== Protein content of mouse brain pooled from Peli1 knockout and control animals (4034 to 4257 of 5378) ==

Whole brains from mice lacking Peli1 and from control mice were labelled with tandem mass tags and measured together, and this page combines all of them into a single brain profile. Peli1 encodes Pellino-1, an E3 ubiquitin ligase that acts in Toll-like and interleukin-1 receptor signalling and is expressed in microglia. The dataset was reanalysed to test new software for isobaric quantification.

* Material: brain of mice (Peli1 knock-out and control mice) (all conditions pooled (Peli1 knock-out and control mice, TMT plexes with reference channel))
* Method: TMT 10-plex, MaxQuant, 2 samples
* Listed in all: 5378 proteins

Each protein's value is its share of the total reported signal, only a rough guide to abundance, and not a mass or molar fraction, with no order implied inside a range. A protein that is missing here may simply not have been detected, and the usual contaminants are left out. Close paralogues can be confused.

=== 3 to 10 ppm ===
Serine/threonine-protein kinase LMTK1 (Aatk) [Q80YE4]; Cholesterol transporter ABCA5 (Abca5) [Q8K448]; Tyrosine-protein kinase ABL2 (Abl2) [Q4JIM5]; Lysosomal acid phosphatase (Acp2) [P24638]; Double-stranded RNA-specific adenosine deaminase (Adar) [Q99MU3]; Arf-GAP domain and FG repeat-containing protein 2 (Agfg2) [Q80WC7]; Protein argonaute-1 (Ago1) [Q8CJG1]; Alpha-methylacyl-CoA racemase (Amacr) [O09174]; Ankyrin repeat and IBR domain-containing protein 1 (Ankib1) [Q6ZPS6].
AP-4 complex subunit epsilon-1 (Ap4e1) [Q80V94]; Armadillo repeat-containing X-linked protein 3 (Armcx3) [Q8BHS6]; Autophagy-related protein 9A (Atg9a) [Q68FE2]; Lipid droplet-regulating VLDL assembly factor AUP1 (Aup1) [P70295]; BAG family molecular chaperone regulator 2 (Bag2) [Q91YN9]; BAG family molecular chaperone regulator 4 (Bag4) [Q8CI61]; Branched-chain alpha-ketoacid dehydrogenase kinase (Bckdk) [O55028]; Vesicle transport protein SEC20 (Bnip1) [Q6QD59]; BLOC-1-related complex subunit 6 (Borcs6) [Q9D6W8].
BTB/POZ domain-containing protein 1 (Btbd1) [P58544]; Complement C1q tumor necrosis factor-related protein 4 (C1qtnf4) [Q8R066]; F-actin-uncapping protein LRRC16A (Carmil1) [Q6EDY6]; Probable cysteine--tRNA ligase, mitochondrial (Cars2) [Q8BYM8]; Cerebellin-1 (Cbln1/Cbln2) [Q9R171]; Coiled-coil domain-containing protein 91 (Ccdc91) [Q9D8L5]; Parafibromin (Cdc73) [Q8JZM7]; Cilia- and flagella-associated protein 20 (Cfap20) [Q8BTU1]; Complement factor B (Cfb) [P04186].
Chromogranin-A (Chga) [P26339]; N-chimaerin (Chn1) [Q91V57]; H(+)/Cl(-) exchange transporter 4 (Clcn4) [Q61418]; Claudin domain-containing protein 1 (Cldnd1) [Q9CQX5]; Cap-specific mRNA (nucleoside-2'-O-)-methyltransferase 1 (Cmtr1) [Q9DBC3]; CCR4-NOT transcription complex subunit 7 (Cnot7) [Q60809]; Consortin (Cnst) [Q8CBC4]; COMM domain-containing protein 10 (Commd10) [Q8JZY2]; COMM domain-containing protein 7 (Commd7) [Q8BG94].
COMM domain-containing protein 9 (Commd9) [Q8K2Q0]; Copine-7 (Cpne7) [Q0VE82]; Copine-9 (Cpne9) [Q1RLL3]; Cleavage and polyadenylation specificity factor subunit 1 (Cpsf1) [Q9EPU4]; Cysteine-rich protein 1 (Crip1) [P63254]; CBP80/20-dependent translation initiation factor (Ctif) [Q6PEE2]; Protein CutA (Cuta) [Q9CQ89]; Spliceosome-associated protein CWC15 homolog (Cwc15) [Q9JHS9]; Coxsackievirus and adenovirus receptor homolog (Cxadr) [P97792].
Cytochrome b-245 chaperone 1 (Cybc1) [Q3TYS2]; Lanosterol 14-alpha demethylase (Cyp51a1) [Q8K0C4]; Uncharacterized protein C6orf47 homolog (D17h6s53e) [Q9Z1R4]; Netrin receptor DCC (Dcc) [P70211]; Derlin-1 (Derl1) [Q99J56]; 7-dehydrocholesterol reductase (Dhcr7) [O88455]; Dynein axonemal heavy chain 1 (Dnah1) [E9Q8T7]; Dedicator of cytokinesis protein 1 (Dock1) [Q8BUR4]; Dr1-associated corepressor (Drap1) [Q9D6N5].
Evolutionarily conserved signaling intermediate in Toll pathway, mitochondrial (Ecsit) [Q9QZH6]; Endothelial differentiation-related factor 1 (Edf1) [Q9JMG1]; EEF1A lysine methyltransferase 1 (Eef1akmt1) [Q9CY45]; Eukaryotic translation initiation factor 2A (Eif2a) [Q8BJW6]; ELMO domain-containing protein 2 (Elmod2) [Q8BGF6]; Elongator complex protein 5 (Elp5) [Q99L85]; Ectonucleoside triphosphate diphosphohydrolase 1 (Entpd1) [P55772]; Exonuclease 3'-5' domain-containing protein 2 (Exd2) [Q8VEG4]; Fas apoptotic inhibitory molecule 1 (Faim) [Q9WUD8].
Failed axon connections homolog (Faxc) [Q3UMF9]; Ferredoxin-2, mitochondrial (Fdx2) [Q9CPW2]; Protein fem-1 homolog A-A (Fem1aa) [Q9Z2G1]; Fucose mutarotase (Fuom) [Q8R2K1]; Polypeptide N-acetylgalactosaminyltransferase 16 (Galnt16) [Q9JJ61]; H/ACA ribonucleoprotein complex subunit 1 (Gar1) [Q9CY66]; Transcriptional repressor p66-beta (Gatad2b) [Q8VHR5]; Glycine cleavage system H protein, mitochondrial (Gcsh) [Q91WK5]; GDNF family receptor alpha-1 (Gfra1) [P97785].
Beta-galactosidase (Glb1) [P23780]; Guanine nucleotide-binding protein subunit alpha-12 (Gna12) [P27600]; Golgin subfamily A member 7 (Golga7) [Q91W53]; Golgi SNAP receptor complex member 1 (Gosr1) [O88630]; G-protein coupled receptor-associated sorting protein 1 (Gprasp1) [Q5U4C1]; GRAM domain-containing protein 4 (Gramd4) [Q8CB44]; Protein C10 (Grcc10) [O35127]; Glutathione S-transferase Mu 2 (Gstm2) [P15626]; Transcription initiation factor IIB (Gtf2b) [P62915].
Haloacid dehalogenase-like hydrolase domain-containing 5 (Hdhd5) [Q91WM2]; Protein-cysteine N-palmitoyltransferase HHAT-like protein (Hhatl) [Q9D1G3]; HIG1 domain family member 1A, mitochondrial (Higd1a) [Q9JLR9]; High mobility group protein 20A (Hmg20a) [Q9DC33]; Heparan sulfate 2-O-sulfotransferase 1 (Hs2st1) [Q8R3H7]; Heat shock 70 kDa protein 13 (Hspa13) [Q8BM72]; Interleukin-1 receptor accessory protein (Il1rap) [Q61730]; Inosine-5'-monophosphate dehydrogenase 1 (Impdh1) [P50096]; Integrin beta-1-binding protein 1 (Itgb1bp1) [O35671].
Junction-mediating and -regulatory protein (Jmy) [Q9QXM1]; Junctophilin-4 (Jph4) [Q80WT0]; Potassium channel subfamily T member 1 (Kcnt1) [Q6ZPR4]; BTB/POZ domain-containing adapter for CUL3-mediated RhoA degradation protein 3 (Kctd10) [Q922M3]; Krev interaction trapped protein 1 (Krit1) [Q6S5J6]; Protein LBH (Lbh) [Q9CX60]; Protein lin-7 homolog B (Lin7b) [O88951]; VIP36-like protein (Lman2l) [P59481]; Volume-regulated anion channel subunit LRRC8D (Lrrc8d) [Q8BGR2].
Protein LSM12 (Lsm12) [Q9D0R8]; LysM and putative peptidoglycan-binding domain-containing protein 2 (Lysmd2) [Q9D7V2]; Mannosyl-oligosaccharide 1,2-alpha-mannosidase IB (Man1a2) [P39098]; E3 ubiquitin-protein ligase MGRN1 (Mgrn1) [Q9D074]; Ubiquitin carboxyl-terminal hydrolase MINDY-1 (Mindy1) [Q76LS9]; Multiple inositol polyphosphate phosphatase 1 (Minpp1) [Q9Z2L6]; Mitochondrial intermediate peptidase (Mipep) [A6H611]; Muskelin (Mkln1) [O89050]; Methylmalonic aciduria type A homolog, mitochondrial (Mmaa) [Q8C7H1].
Large ribosomal subunit protein bL17m (Mrpl17) [Q9D8P4]; Large ribosomal subunit protein uL18m (Mrpl18) [Q9CQL5]; Large ribosomal subunit protein uL22m (Mrpl22) [Q8BU88]; Large ribosomal subunit protein bL32m (Mrpl32) [Q9DCI9]; Large ribosomal subunit protein mL43 (Mrpl43) [Q99N89]; Large ribosomal subunit protein mL45 (Mrpl45) [Q9D0Q7]; Small ribosomal subunit protein uS15m (Mrps15) [Q9DC71]; Small ribosomal subunit protein mS25 (Mrps25) [Q9D125]; Small ribosomal subunit protein mS31 (Mrps31) [Q61733].
Methionine synthase (Mtr) [A6H5Y3]; Exosome RNA helicase MTR4 (Mtrex) [Q9CZU3]; Maturin (Mturn) [Q8CGA4]; Myosin light chain 1/3, skeletal muscle isoform (Myl1/Myl3) [P05977]; N-acyl-phosphatidylethanolamine-hydrolyzing phospholipase D (Napepld) [Q8BH82]; Probable N-acetyltransferase 14 (Nat14) [Q8BVG8]; N-acetylaspartate synthetase (Nat8l) [Q3UGX3]; Neuropilin and tolloid-like protein 2 (Neto2) [Q8BNJ6]; NPC intracellular cholesterol transporter 2 (Npc2) [Q9Z0J0].
Sterol-4-alpha-carboxylate 3-dehydrogenase, decarboxylating (Nsdhl) [Q9R1J0]; Tudor-interacting repair regulator protein (Nudt16l1) [Q8VHN8]; 8-oxo-dGDP phosphatase NUDT18 (Nudt18) [Q3U2V3]; Nuclear pore complex protein Nup214 (Nup214) [Q80U93]; Nuclear pore complex protein Nup54 (Nup54) [Q8BTS4]; Protein odr-4 homolog (Odr4) [Q4PJX1]; Noelin-3 (Olfm3) [P63056]; Protein OS-9 (Os9) [Q8K2C7]; Oxysterol-binding protein 2 (Osbp2) [Q5QNQ6].
P2Y purinoceptor 12 (P2ry12) [Q9CPV9]; Poly [ADP-ribose] polymerase 1 (Parp1) [P11103]; PCI domain-containing protein 2 (Pcid2) [Q8BFV2]; Programmed cell death protein 4 (Pdcd4) [Q61823]; PDZ and LIM domain protein 1 (Pdlim1) [O70400]; Peroxisomal targeting signal 1 receptor (Pex5) [O09012]; Phosphatidylserine decarboxylase proenzyme, mitochondrial (Pisd) [Q8BSF4]; Pleckstrin homology domain-containing family A member 6 (Plekha6) [Q7TQG1]; Pleckstrin homology domain-containing family B member 1 (Plekhb1) [Q9QYE9].
Perilipin-4 (Plin4) [O88492]; Podocalyxin (Podxl) [Q9R0M4]; Polymerase delta-interacting protein 3 (Poldip3) [Q8BG81]; Protoporphyrinogen oxidase (Ppox) [P51175]; Polyglutamine-binding protein 1 (Pqbp1) [Q91VJ5]; Protein arginine N-methyltransferase 7 (Prmt7) [Q922X9]; Protein PRRC2C (Prrc2c) [Q3TLH4]; Presenilin-1 (Psen1/Psen2) [P49769]; Proteasome subunit beta type-8 (Psmb8) [P28063].
Proteasome assembly chaperone 1 (Psmg1) [Q9JK23]; Ras-related protein Rab-9A (Rab9a) [Q9R0M6]; mRNA export factor (Rae1) [Q8C570]; RNA-binding Raly-like protein (Ralyl) [Q8BTF8]; Splicing factor 45 (Rbm17) [Q8JZX4]; RNA-binding protein 42 (Rbm42) [Q91V81]; RING finger protein 141 (Rnf141) [Q99MB7]; RUN and FYVE domain-containing protein 1 (Rufy1) [Q8BIJ7]; RWD domain-containing protein 4 (Rwdd4) [Q9CPR1].
Deoxynucleoside triphosphate triphosphohydrolase SAMHD1 (Samhd1) [Q60710]; Protein transport protein Sec24A (Sec24a) [Q3U2P1]; Nucleoporin SEH1 (Seh1l) [Q8R2U0]; Splicing factor 3B subunit 4 (Sf3b4) [Q8QZY9]; SH3 domain-binding protein 1 (Sh3bp1) [P55194]; Sonic hedgehog protein (Shh) [Q62226]; Shootin-1 (Shtn1) [Q8K2Q9]; SID1 transmembrane family member 1 (Sidt1) [Q6AXF6]; Long-chain fatty acid transport protein 2 (Slc27a2) [O35488].
Sodium-coupled neutral amino acid symporter 1 (Slc38a1) [Q8K2P7]; SLIT and NTRK-like protein 5 (Slitrk5) [Q810B7]; Mothers against decapentaplegic homolog 2 (Smad2) [Q62432]; Mothers against decapentaplegic homolog 4 (Smad4) [P97471]; SWI/SNF-related matrix-associated actin-dependent regulator of chromatin subfamily A member 4 (Smarca4) [Q3TKT4]; SWI/SNF-related matrix-associated actin-dependent regulator of chromatin subfamily B member 1 (Smarcb1) [Q9Z0H3]; SWI/SNF-related matrix-associated actin-dependent regulator of chromatin subfamily D member 1 (Smarcd1) [Q61466]; Acid sphingomyelinase-like phosphodiesterase 3b (Smpdl3b) [P58242]; Sorting nexin-15 (Snx15) [Q91WE1].
VPS10 domain-containing receptor SorCS3 (Sorcs3) [Q8VI51]; Sulfide:quinone oxidoreductase, mitochondrial (Sqor) [Q9R112]; Signal recognition particle 9 kDa protein (Srp9) [P49962]; Signal recognition particle receptor subunit alpha (Srpra) [Q9DBG7]; Serine/arginine repetitive matrix protein 1 (Srrm1) [Q52KI8]; Signal transducer and activator of transcription 5B (Stat5b/Stat5a) [P42232]; Double-stranded RNA-binding protein Staufen homolog 1 (Stau1) [Q9Z108]; Serine/threonine-protein kinase 4 (Stk4) [Q9JI11]; Stomatin (Stom) [P54116].
STE20-related kinase adapter protein alpha (Strada) [Q3UUJ4]; Small VCP/p97-interacting protein (Svip) [Q3UZP4]; Deoxyribonuclease TATDN1 (Tatdn1) [Q6P8M1]; TBC1 domain family member 8B (Tbc1d8b) [A3KGB4]; Transcription factor 20 (Tcf20/Rai1) [Q9EPQ8]; Complex I assembly factor TIMMDC1, mitochondrial (Timmdc1) [Q8BUY5]; Translation machinery-associated protein 7 (Tma7) [Q8K003]; Transmembrane emp24 domain-containing protein 4 (Tmed4) [Q8R1V4]; Transmembrane protein 106B (Tmem106b) [Q80X71].
Transmembrane protein 143 (Tmem143) [Q8VD26]; DGAT1/2-independent enzyme synthesizing storage lipids (Tmem68) [Q9D850]; Thymosin beta-10 (Tmsb10/Tmsb4x) [Q6ZWY8]; Protein O-mannosyl-transferase TMTC3 (Tmtc3) [Q8BRH0]; Tumor protein D53 (Tpd52l1) [O54818]; tRNA (adenine(58)-N(1))-methyltransferase catalytic subunit TRMT61A (Trmt61a) [Q80XC2]; Transient receptor potential cation channel subfamily M member 1 (Trpm1) [Q2TV84]; E3 ubiquitin-protein ligase TTC3 (Ttc3) [O88196]; Tetratricopeptide repeat protein 9C (Ttc9c) [Q810A3].
Tubulin--tyrosine ligase (Ttl) [P38585]; U2 snRNP-associated SURP motif-containing protein (U2surp) [Q6NV83]; NEDD8-conjugating enzyme UBE2F (Ube2f) [Q9CY34]; Ubiquitin-conjugating enzyme E2 G1 (Ube2g1) [P62254]; Ubiquitin-conjugating enzyme E2 G2 (Ube2g2) [P60605]; Ubiquitin-conjugating enzyme E2 H (Ube2h) [P62257]; Ubiquitin-protein ligase E3B (Ube3b) [Q9ES34]; Upstream-binding protein 1 (Ubp1) [Q811S7]; E3 ubiquitin-protein ligase UBR2 (Ubr2) [Q6WKZ8].
Ubiquitin-conjugating enzyme E2 variant 3 (Uevld) [Q3U1V6]; Netrin receptor UNC5A (Unc5a) [Q8K1S4]; Vacuolar ATPase assembly protein VMA12 (Vma12) [Q5SYH2]; Xanthine dehydrogenase/oxidase (Xdh) [Q00519]; Xaa-Pro aminopeptidase 3 (Xpnpep3) [B7ZMP1]; Exportin-6 (Xpo6) [Q924Z6]; Palmitoyltransferase ZDHHC17 (Zdhhc17) [Q80TN5]; Abscission/NoCut checkpoint regulator (Zfyve19) [Q9DAZ9].